Title: Felis catus Regulator of microtubule dynamics protein 3 (RMDN3)

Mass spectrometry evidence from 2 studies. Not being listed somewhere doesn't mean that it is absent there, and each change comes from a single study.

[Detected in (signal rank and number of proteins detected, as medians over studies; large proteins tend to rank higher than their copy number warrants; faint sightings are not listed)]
* oocytes [#390 of 3200 (1 study)]
* renal cortex [#760 of 2600 (1 study)]
* renal medulla [#1000 of 2400 (1 study)]